== Salmonella enterica small (beta) subunit of the fatty acid-oxidizi (fadA) [FQ312003.1_prot_CBW20026.1_3938] ==

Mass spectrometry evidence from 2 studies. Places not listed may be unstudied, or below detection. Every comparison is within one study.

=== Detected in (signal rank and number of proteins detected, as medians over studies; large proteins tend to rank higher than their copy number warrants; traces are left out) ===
* cultured cells: no. 500 of 1600 (2 studies, 130 to 880)

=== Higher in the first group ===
* 1 mM 3-methylindole vs mock, in Salmonella enterica serovar Typhimurium SL1344 cultures grown in LB 0.3 M NaCl for 4 h: 1.8× (n=4)
* 1 mM 6-methylindole vs mock, in Salmonella enterica serovar Typhimurium SL1344 cultures grown in LB 0.3 M NaCl for 4 h: 2× (n=4)
* 1 mM 7-methylindole vs mock, in Salmonella enterica serovar Typhimurium SL1344 cultures grown in LB 0.3 M NaCl for 4 h: 1.7× (n=4)